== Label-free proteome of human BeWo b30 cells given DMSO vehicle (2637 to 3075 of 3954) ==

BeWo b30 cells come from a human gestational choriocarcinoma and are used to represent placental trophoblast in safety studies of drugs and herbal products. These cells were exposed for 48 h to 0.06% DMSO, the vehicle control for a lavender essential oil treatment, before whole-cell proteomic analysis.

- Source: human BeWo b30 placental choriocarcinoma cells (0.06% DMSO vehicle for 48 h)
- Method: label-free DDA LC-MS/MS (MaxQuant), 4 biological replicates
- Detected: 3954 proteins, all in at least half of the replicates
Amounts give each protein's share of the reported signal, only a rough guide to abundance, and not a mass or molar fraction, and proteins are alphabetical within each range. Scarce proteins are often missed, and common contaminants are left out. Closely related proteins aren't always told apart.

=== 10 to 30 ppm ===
gene name,protein name
AAGAB,Alpha- and gamma-adaptin-binding protein p34
ACADM,"Medium-chain specific acyl-CoA dehydrogenase, mitochondrial"
ACBD5,Acyl-CoA-binding domain-containing protein 5
ACBD6,Acyl-CoA-binding domain-containing protein 6
ACD,Adrenocortical dysplasia protein homolog
ADGRE5,Adhesion G protein-coupled receptor E5
ADPGK,ADP-dependent glucokinase
AGL,Glycogen debranching enzyme
AGRN,Agrin
AKR1B10,Aldo-keto reductase family 1 member B10
ALAD,Delta-aminolevulinic acid dehydratase
ANKRD30A,Ankyrin repeat domain-containing protein 30A
ANXA8L1,Annexin A8-like protein 1
ARHGAP17,Rho GTPase-activating protein 17
ARID3B,AT-rich interactive domain-containing protein 3B
ARIH1,E3 ubiquitin-protein ligase ARIH1
ARIH2,E3 ubiquitin-protein ligase ARIH2
ARL2BP,ADP-ribosylation factor-like protein 2-binding protein
ARL8B,ADP-ribosylation factor-like protein 8B
ASCC2,Activating signal cointegrator 1 complex subunit 2
ATAD3A,ATPase family AAA domain-containing protein 3A
ATF2,Cyclic AMP-dependent transcription factor ATF-2
ATF6,Cyclic AMP-dependent transcription factor ATF-6 alpha
ATN1,Atrophin-1
ATP6AP2,Renin receptor
ATP6V1C2,V-type proton ATPase subunit C 2
ATPAF1,ATP synthase mitochondrial F1 complex assembly factor 1
BAIAP2,BAR/IMD domain-containing adapter protein 2
BBX,HMG box transcription factor BBX
BIN2,Bridging integrator 2
BLMH,Bleomycin hydrolase
BLOC1S1,Biogenesis of lysosome-related organelles complex 1 subunit 1
BOD1,Biorientation of chromosomes in cell division protein 1
BOLA1,BolA-like protein 1
BRD2,Bromodomain-containing protein 2
BUD13,BUD13 homolog
BUD31,Protein BUD31 homolog
C18orf32,UPF0729 protein C18orf32
C1D,Nuclear nucleic acid-binding protein C1D
CAMSAP2,Calmodulin-regulated spectrin-associated protein 2
CAPN1,Calpain-1 catalytic subunit
CBLL1,E3 ubiquitin-protein ligase Hakai
CCDC174,Coiled-coil domain-containing protein 174
CCDC32,Coiled-coil domain-containing protein 32
CCDC59,Thyroid transcription factor 1-associated protein 26
CCP110,Centriolar coiled-coil protein of 110 kDa
CDC40,Pre-mRNA-processing factor 17
CDCA2,Cell division cycle-associated protein 2
CENPU,Centromere protein U
CEP290,Centrosomal protein of 290 kDa
CETN3,Centrin-3
CFAP298,Cilia- and flagella-associated protein 298
CHCHD10,"Coiled-coil-helix-coiled-coil-helix domain-containing protein 10, mitochondrial"
CLCC1,Chloride channel CLIC-like protein 1
CMBL,Carboxymethylenebutenolidase homolog
COMMD1,COMM domain-containing protein 1
COX20,"Cytochrome c oxidase assembly protein COX20, mitochondrial"
CPSF4,Cleavage and polyadenylation specificity factor subunit 4
CRLF3,Cytokine receptor-like factor 3
CUL1,Cullin-1
CUL2,Cullin-2
CWC25,Pre-mRNA-splicing factor CWC25 homolog
CYB5R2,NADH-cytochrome b5 reductase 2
DCTN6,Dynactin subunit 6
DDX20,Probable ATP-dependent RNA helicase DDX20
DDX41,Probable ATP-dependent RNA helicase DDX41
DDX47,Probable ATP-dependent RNA helicase DDX47
DDX56,Probable ATP-dependent RNA helicase DDX56
DHX16,Pre-mRNA-splicing factor ATP-dependent RNA helicase DHX16
DHX29,ATP-dependent RNA helicase DHX29
DHX38,Pre-mRNA-splicing factor ATP-dependent RNA helicase PRP16
DMAC2L,"ATP synthase subunit s, mitochondrial"
DNAH10,Dynein axonemal heavy chain 10
DNAH8,Dynein axonemal heavy chain 8
DNAJB14,DnaJ homolog subfamily B member 14
DNAJB9,DnaJ homolog subfamily B member 9
DNMT3L,DNA (cytosine-5)-methyltransferase 3-like
DSC2,Desmocollin-2
DUSP3,Dual specificity protein phosphatase 3
EAF1,ELL-associated factor 1
ECSIT,"Evolutionarily conserved signaling intermediate in Toll pathway, mitochondrial"
EDARADD,Ectodysplasin-A receptor-associated adapter protein
EFCAB14,EF-hand calcium-binding domain-containing protein 14
EFHD1,EF-hand domain-containing protein D1
ELAC2,Zinc phosphodiesterase ELAC protein 2
EMG1,Ribosomal RNA small subunit methyltransferase NEP1
EP300,Histone acetyltransferase p300
EPPK1,Epiplakin
EPS8,Epidermal growth factor receptor kinase substrate 8
ESRP1,Epithelial splicing regulatory protein 1
EXOC7,Exocyst complex component 7
EXOSC8,Exosome complex component RRP43
FABP7,"Fatty acid-binding protein, brain"
FADS2,Acyl-CoA 6-desaturase
FAM162A,Protein FAM162A
FANCD2,Fanconi anemia group D2 protein
FECH,"Ferrochelatase, mitochondrial"
FERRY3,Ferry endosomal RAB5 effector complex subunit 3
FKBP14,Peptidyl-prolyl cis-trans isomerase FKBP14
FLII,Protein flightless-1 homolog
FLYWCH2,FLYWCH family member 2
FUT8,"Alpha-(1,6)-fucosyltransferase"
GAB1,GRB2-associated-binding protein 1
GANC,Neutral alpha-glucosidase C
GATA2,Endothelial transcription factor GATA-2
GBF1,Golgi-specific brefeldin A-resistance guanine nucleotide exchange factor 1
GBP2,Guanylate-binding protein 2
GFER,FAD-linked sulfhydryl oxidase ALR
GFM1,"Elongation factor G, mitochondrial"
GGA3,ADP-ribosylation factor-binding protein GGA3
GNPNAT1,Glucosamine 6-phosphate N-acetyltransferase
GOLPH3L,Golgi phosphoprotein 3-like
GPALPP1,GPALPP motifs-containing protein 1
GPRIN1,G protein-regulated inducer of neurite outgrowth 1
GTF2H5,General transcription factor IIH subunit 5
HAUS8,HAUS augmin-like complex subunit 8
HDAC1,Histone deacetylase 1
HDHD3,Haloacid dehalogenase-like hydrolase domain-containing protein 3
HS1BP3,HCLS1-binding protein 3
IHO1,Interactor of HORMAD1 protein 1
INIP,SOSS complex subunit C
ISCA1,"Iron-sulfur cluster assembly 1 homolog, mitochondrial"
KDF1,Keratinocyte differentiation factor 1
KIAA0319L,Dyslexia-associated protein KIAA0319-like protein
KIF20A,Kinesin-like protein KIF20A
KIF2A,Kinesin-like protein KIF2A
KLC2,Kinesin light chain 2
KLC4,Kinesin light chain 4
KSR1,Kinase suppressor of Ras 1
KYAT3,Kynurenine--oxoglutarate transaminase 3
L1TD1,LINE-1 type transposase domain-containing protein 1
LACTB2,Endoribonuclease LACTB2
LAMA5,Laminin subunit alpha-5
LAMTOR3,Ragulator complex protein LAMTOR3
LANCL1,Glutathione S-transferase LANCL1
LARP4B,La-related protein 4B
LGALS3BP,Galectin-3-binding protein
LRIF1,Ligand-dependent nuclear receptor-interacting factor 1
LZTFL1,Leucine zipper transcription factor-like protein 1
MAFK,Transcription factor MafK
MALSU1,Mitochondrial assembly of ribosomal large subunit protein 1
MAML1,Mastermind-like protein 1
MAP2K1,Dual specificity mitogen-activated protein kinase kinase 1
MED10,Mediator of RNA polymerase II transcription subunit 10
MED19,Mediator of RNA polymerase II transcription subunit 19
MED20,Mediator of RNA polymerase II transcription subunit 20
MED7,Mediator of RNA polymerase II transcription subunit 7
MEMO1,Protein MEMO1
MICOS13,MICOS complex subunit MIC13
MINPP1,Multiple inositol polyphosphate phosphatase 1
MLF2,Myeloid leukemia factor 2
MRPL14,Large ribosomal subunit protein uL14m
MRPL45,Large ribosomal subunit protein mL45
MRPS12,Small ribosomal subunit protein uS12m
MRPS26,Small ribosomal subunit protein mS26
MRTFB,Myocardin-related transcription factor B
MTX1,Metaxin-1
MVB12A,Multivesicular body subunit 12A
MVD,Diphosphomevalonate decarboxylase
MYDGF,Myeloid-derived growth factor
MYH14,Myosin-14
MYO9B,Unconventional myosin-IXb
MZT2B,Mitotic-spindle organizing protein 2B
NACC1,Nucleus accumbens-associated protein 1
NDUFB8,"NADH dehydrogenase [ubiquinone] 1 beta subcomplex subunit 8, mitochondrial"
NDUFS2,"NADH dehydrogenase [ubiquinone] iron-sulfur protein 2, mitochondrial"
NMRAL1,NmrA-like family domain-containing protein 1
NOB1,RNA-binding protein NOB1
NOL10,Nucleolar protein 10
NOL11,Nucleolar protein 11
NR2C1,Nuclear receptor subfamily 2 group C member 1
NR2C2AP,Nuclear receptor 2C2-associated protein
NR2F6,Nuclear receptor subfamily 2 group F member 6
NUP88,Nuclear pore complex protein Nup88
PAK4,Serine/threonine-protein kinase PAK 4
PALM3,Paralemmin-3
PAXBP1,PAX3- and PAX7-binding protein 1
PCBP3,Poly(rC)-binding protein 3
PHC1,Polyhomeotic-like protein 1
PHF10,PHD finger protein 10
PHF2,Lysine-specific demethylase PHF2
PIK3C2B,Phosphatidylinositol 4-phosphate 3-kinase C2 domain-containing subunit beta
PLXNB2,Plexin-B2
PMF1,Polyamine-modulated factor 1
PMM1,Phosphomannomutase 1
POGZ,Pogo transposable element with ZNF domain
POLA2,DNA polymerase alpha subunit B
POLDIP2,Polymerase delta-interacting protein 2
POLR3G,DNA-directed RNA polymerase III subunit RPC7
POMP,Proteasome maturation protein
PPIG,Peptidyl-prolyl cis-trans isomerase G
PPM1A,Protein phosphatase 1A
PPP2CA,Serine/threonine-protein phosphatase 2A catalytic subunit alpha isoform
PPP4C,Serine/threonine-protein phosphatase 4 catalytic subunit
PRCP,Lysosomal Pro-X carboxypeptidase
PRMT3,Protein arginine N-methyltransferase 3
PTBP3,Polypyrimidine tract-binding protein 3
PTCD3,Small ribosomal subunit protein mS39
PUM2,Pumilio homolog 2
PURA,Transcriptional activator protein Pur-alpha
PYGL,"Glycogen phosphorylase, liver form"
QSER1,Glutamine and serine-rich protein 1
RAB3GAP1,Rab3 GTPase-activating protein catalytic subunit
RAB5B,Ras-related protein Rab-5B
RAPGEF1,Rap guanine nucleotide exchange factor 1
RAPH1,Ras-associated and pleckstrin homology domains-containing protein 1
RBFOX1,RNA binding protein fox-1 homolog 1
RBM28,RNA-binding protein 28
RCN3,Reticulocalbin-3
RECQL,ATP-dependent DNA helicase Q1
REPS1,RalBP1-associated Eps domain-containing protein 1
RFC2,Replication factor C subunit 2
RPL7L1,Ribosomal protein uL30-like
RRP8,Ribosomal RNA-processing protein 8
S100A16,Protein S100-A16
SARS2,"Serine--tRNA ligase, mitochondrial"
SBDS,Ribosome maturation protein SBDS
SCAF1,"Splicing factor, arginine/serine-rich 19"
SCAMP2,Secretory carrier-associated membrane protein 2
SCRN2,Secernin-2
SDAD1,Protein SDA1 homolog
SDC4,Syndecan-4
SEC61G,Protein transport protein Sec61 subunit gamma
SGF29,SAGA-associated factor 29
SIPA1L1,Signal-induced proliferation-associated 1-like protein 1
SKIC2,Superkiller complex protein 2
SKP2,S-phase kinase-associated protein 2
SMARCA4,SWI/SNF-related matrix-associated actin-dependent regulator of chromatin subfamily A member 4
SMARCAD1,SWI/SNF-related matrix-associated actin-dependent regulator of chromatin subfamily A containing DEAD/H box 1
SPAG5,Sperm-associated antigen 5
SPCS3,Signal peptidase complex subunit 3
SPOUT1,28S rRNA (uridine-N(3))-methyltransferase
SPR,Sepiapterin reductase
SRSF4,Serine/arginine-rich splicing factor 4
SSNA1,Microtubule nucleation factor SSNA1
STS,Steryl-sulfatase
STT3B,Dolichyl-diphosphooligosaccharide--protein glycosyltransferase subunit STT3B
SZRD1,SUZ RNA-binding domain-containing
TAB2,TGF-beta-activated kinase 1 and MAP3K7-binding protein 2
TADA3,Transcriptional adapter 3
TAF7,Transcription initiation factor TFIID subunit 7
TAP1,Antigen peptide transporter 1
TATDN1,Deoxyribonuclease TATDN1
TBC1D13,TBC1 domain family member 13
TBC1D4,TBC1 domain family member 4
TBL3,Transducin beta-like protein 3
TEAD1,Transcriptional enhancer factor TEF-1
TFAP2A,Transcription factor AP-2-alpha
TFIP11,Tuftelin-interacting protein 11
THOC1,THO complex subunit 1
TJAP1,Tight junction-associated protein 1
TMED1,Transmembrane emp24 domain-containing protein 1
TMEM87A,Transmembrane protein 87A
TMX3,Protein disulfide-isomerase TMX3
TNS3,Tensin-3
TOR1A,Torsin-1A
TP53BP2,Apoptosis-stimulating of p53 protein 2
TRIOBP,TRIO and F-actin-binding protein
TRPC1,Short transient receptor potential channel 1
TRUB1,Pseudouridylate synthase TRUB1
TSEN34,tRNA-splicing endonuclease subunit Sen34
TSR2,Pre-rRNA-processing protein TSR2 homolog
UBE2O,(E3-independent) E2 ubiquitin-conjugating enzyme
UNC119B,Protein unc-119 homolog B
UTP15,U3 small nucleolar RNA-associated protein 15 homolog
UTP18,U3 small nucleolar RNA-associated protein 18 homolog
VEZF1,Vascular endothelial zinc finger 1
VGLL4,Transcription cofactor vestigial-like protein 4
VLDLR,Very low-density lipoprotein receptor
VTI1A,Vesicle transport through interaction with t-SNAREs homolog 1A
WDFY4,WD repeat- and FYVE domain-containing protein 4
WDR33,pre-mRNA 3' end processing protein WDR33
WDR5,WD repeat-containing protein 5
WLS,Protein wntless homolog
WNK1,Serine/threonine-protein kinase WNK1
XRCC4,DNA repair protein XRCC4
YTHDC1,YTH domain-containing protein 1
ZBTB10,Zinc finger and BTB domain-containing protein 10
ZBTB8OS,Protein archease
ZFAND1,AN1-type zinc finger protein 1
ZFYVE16,Zinc finger FYVE domain-containing protein 16
ZNF106,Zinc finger protein 106
ZNF185,Zinc finger protein 185
ZNF318,Zinc finger protein 318
ZNF644,Zinc finger protein 644
ZWINT,Outer kinetochore KNL1 complex subunit ZWINT

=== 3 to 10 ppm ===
symbol,protein
ACADSB,"Short/branched chain specific acyl-CoA dehydrogenase, mitochondrial"
ACYP1,Acylphosphatase-1
AFTPH,Aftiphilin
AKAP13,A-kinase anchor protein 13
AP2A2,AP-2 complex subunit alpha-2
AP3B1,AP-3 complex subunit beta-1
AP3S1,AP-3 complex subunit sigma-1
APOL2,Apolipoprotein L2
ARHGEF7,Rho guanine nucleotide exchange factor 7
ARID2,AT-rich interactive domain-containing protein 2
ARK2N,Protein ARK2N
ASF1A,Histone chaperone ASF1A
ATG12,Ubiquitin-like protein ATG12
ATG5,Autophagy protein 5
ATP2B1,Plasma membrane calcium-transporting ATPase 1
ATP6V0D1,V-type proton ATPase subunit d 1
BAD,Bcl2-associated agonist of cell death
BAZ1A,Bromodomain adjacent to zinc finger domain protein 1A
BCKDHA,"2-oxoisovalerate dehydrogenase subunit alpha, mitochondrial"
BORCS7,BLOC-1-related complex subunit 7
BPTF,Nucleosome-remodeling factor subunit BPTF
C5orf24,UPF0461 protein C5orf24
CARMIL1,F-actin-uncapping protein LRRC16A
CCDC66,Coiled-coil domain-containing protein 66
CCNA2,Cyclin-A2
CEMIP2,Cell surface hyaluronidase CEMIP2
CENPQ,Centromere protein Q
CEP131,Centrosomal protein of 131 kDa
CHMP6,Charged multivesicular body protein 6
CLPB,Mitochondrial disaggregase
CNOT7,CCR4-NOT transcription complex subunit 7
CNOT9,CCR4-NOT transcription complex subunit 9
COMMD8,COMM domain-containing protein 8
COPS6,COP9 signalosome complex subunit 6
COPS7A,COP9 signalosome complex subunit 7a
CPT2,"Carnitine O-palmitoyltransferase 2, mitochondrial"
CRNKL1,Crooked neck-like protein 1
CRTC1,CREB-regulated transcription coactivator 1
CTSH,Pro-cathepsin H
CUX1,Homeobox protein cut-like 1
DGKZ,Diacylglycerol kinase zeta
DIMT1,Dimethyladenosine transferase
DLG3,Disks large homolog 3
DNAJC19,Mitochondrial import inner membrane translocase subunit TIM14
DUSP12,Dual specificity protein phosphatase 12
EPHX1,Epoxide hydrolase 1
EPN3,Epsin-3
ESS2,Splicing factor ESS-2 homolog
EXOSC7,Exosome complex component RRP42
FAM98A,Protein FAM98A
FAT2,Protocadherin Fat 2
FBXO30,F-box only protein 30
FNBP1,Formin-binding protein 1
FRS2,Fibroblast growth factor receptor substrate 2
GAB2,GRB2-associated-binding protein 2
GABPB1,GA-binding protein subunit beta-1
GMEB2,Glucocorticoid modulatory element-binding protein 2
GPATCH11,G patch domain-containing protein 11
GSTZ1,Maleylacetoacetate isomerase
GTF2H1,General transcription factor IIH subunit 1
GTF3C3,General transcription factor 3C polypeptide 3
HIRIP3,HIRA-interacting protein 3
HOOK3,Protein Hook homolog 3
IGF2BP2,Insulin-like growth factor 2 mRNA-binding protein 2
ILVBL,2-hydroxyacyl-CoA lyase 2
IMP3,U3 small nucleolar ribonucleoprotein protein IMP3
IMPA2,Inositol monophosphatase 2
IMPDH1,Inosine-5'-monophosphate dehydrogenase 1
IPO11,Importin-11
ISOC2,Isochorismatase domain-containing protein 2
KCMF1,E3 ubiquitin-protein ligase KCMF1
KNSTRN,Small kinetochore-associated protein
MAP7D3,MAP7 domain-containing protein 3
MAPK14,Mitogen-activated protein kinase 14
MCAM,Cell surface glycoprotein MUC18
MED11,Mediator of RNA polymerase II transcription subunit 11
MEPCE,7SK snRNA methylphosphate capping enzyme
MEX3C,RNA-binding E3 ubiquitin-protein ligase MEX3C
MFSD4B,Sodium-dependent glucose transporter 1
MIEF1,Mitochondrial ribosome and complex I assembly factor AltMIEF1
MIER1,Mesoderm induction early response protein 1
MORF4L1,Mortality factor 4-like protein 1
MRM3,"rRNA methyltransferase 3, mitochondrial"
MRPL19,Large ribosomal subunit protein bL19m
MRPL3,Large ribosomal subunit protein uL3m
MRPL37,Large ribosomal subunit protein mL37
MRPS10,Small ribosomal subunit protein uS10m
NAV1,Neuron navigator 1
NCAPG,Condensin complex subunit 3
NDUFB3,NADH dehydrogenase [ubiquinone] 1 beta subcomplex subunit 3
NEMF,Ribosome quality control complex subunit NEMF
NHLRC2,NHL repeat-containing protein 2
NIPSNAP3A,Protein NipSnap homolog 3A
NSF,Vesicle-fusing ATPase
NSMCE1,Non-structural maintenance of chromosomes element 1 homolog
OTUD5,OTU domain-containing protein 5
PATL1,Protein PAT1 homolog 1
PAXIP1,PAX-interacting protein 1
PCNX2,Pecanex-like protein 2
PDCL,Phosducin-like protein
PELP1,"Proline-, glutamic acid- and leucine-rich protein 1"
PKN2,Serine/threonine-protein kinase N2
PLEKHG3,Pleckstrin homology domain-containing family G member 3
POLR1E,DNA-directed RNA polymerase I subunit RPA49
POLR1F,DNA-directed RNA polymerase I subunit RPA43
POMK,Protein O-mannose kinase
PREB,Guanine nucleotide-exchange factor SEC12
PRIM1,DNA primase small subunit
PTRH1,Peptidyl-tRNA hydrolase
PTRH2,"Peptidyl-tRNA hydrolase 2, mitochondrial"
PYGB,"Glycogen phosphorylase, brain form"
RAB8B,Ras-related protein Rab-8B
RAD50,DNA repair protein RAD50
RALB,Ras-related protein Ral-B
RBIS,Ribosomal biogenesis factor
RBM34,RNA-binding protein 34
RBM4B,RNA-binding protein 4B
RHEB,GTP-binding protein Rheb
RING1,E3 ubiquitin-protein ligase RING1
RPL19,Large ribosomal subunit protein eL19
RPL36A,Large ribosomal subunit protein eL42
RRM2,Ribonucleoside-diphosphate reductase subunit M2
SAMM50,Sorting and assembly machinery component 50 homolog
SCD,Stearoyl-CoA desaturase
SHC1,SHC-transforming protein 1
SIN3B,Paired amphipathic helix protein Sin3b
SMU1,WD40 repeat-containing protein SMU1
SMYD2,N-lysine methyltransferase SMYD2
SPDL1,Protein Spindly
SPTLC1,Serine palmitoyltransferase 1
STK10,Serine/threonine-protein kinase 10
STX16,Syntaxin-16
STXBP2,Syntaxin-binding protein 2
TFAP4,Transcription factor AP-4
TM9SF3,Transmembrane 9 superfamily member 3
TRAF3IP3,TRAF3-interacting JNK-activating modulator
TRIM75,Tripartite motif-containing protein 75
TRIP13,Pachytene checkpoint protein 2 homolog
TRMT61A,tRNA (adenine(58)-N(1))-methyltransferase catalytic subunit TRMT61A
TUSC2,Tumor suppressor candidate 2
UBAC1,Ubiquitin-associated domain-containing protein 1
UQCC2,Ubiquinol-cytochrome c reductase complex assembly factor 2
UTP4,U3 small nucleolar RNA-associated protein 4 homolog
VAMP2,Vesicle-associated membrane protein 2
VPS72,Vacuolar protein sorting-associated protein 72 homolog
VTCN1,V-set domain-containing T-cell activation inhibitor 1
WDR44,WD repeat-containing protein 44
WIPF2,WAS/WASL-interacting protein family member 2
YIPF5,Protein YIPF5
YKT6,Synaptobrevin homolog YKT6
ZC3H7B,Zinc finger CCCH domain-containing protein 7B
ZFAND6,AN1-type zinc finger protein 6
ZNF143,Zinc finger protein 143